Title: Collagen type VI alpha 2 chain (COL6A2) in Equus caballus [A0A9L0T114]

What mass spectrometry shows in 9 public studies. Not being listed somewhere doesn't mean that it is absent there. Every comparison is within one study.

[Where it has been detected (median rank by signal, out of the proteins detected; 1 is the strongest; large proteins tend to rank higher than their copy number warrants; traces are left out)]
* deep digital flexor tendon	#8 of 3900 (1 study)
* superficial digital flexor tendon	#11 of 4600 (1 study)
* articular cartilage	#9 of 3000 (1 study)
* common digital extensor tendon	#13 of 3800 (1 study)
* dental pulp	#39 of 880 (1 study)
* endometrium	#120 of 2000 (1 study)
* right ventricle	#250 of 4600 (1 study)
* myofibroblasts	#290 of 3200 (1 study)
* left atrium	#370 of 3100 (3 studies, 280 to 590)
* right atrium	#450 of 3900 (2 studies, 370 to 530)
* left ventricle	#450 of 3600 (2 studies, 280 to 620)

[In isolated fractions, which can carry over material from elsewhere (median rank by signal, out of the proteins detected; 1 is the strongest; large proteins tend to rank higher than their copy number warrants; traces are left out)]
* superficial digital flexor tendon, fascicles	#11 of 230 (1 study)
* endometrial mesenchymal stem cells, culture medium	#12 of 230 (1 study)
* co-culture, culture medium	#20 of 600 (1 study)
* superficial digital flexor tendon, interfascicular matrix	#20 of 370 (1 study)
* myofibroblasts, culture medium	#26 of 610 (1 study)

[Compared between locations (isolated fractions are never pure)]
* Equus caballus | deep digital flexor tendon vs common digital extensor tendon | 1.7x higher (n=19)